Title: Limocitrin

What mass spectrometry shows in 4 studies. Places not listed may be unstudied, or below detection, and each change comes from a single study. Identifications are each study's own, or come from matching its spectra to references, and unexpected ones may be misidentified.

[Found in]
* honey (Apis mellifera)  1 study
* fruit peel (Citrus limon)  1 study
* several tissues (Citrus trifoliata)  1 study
* leaf (Oryza sativa)  1 study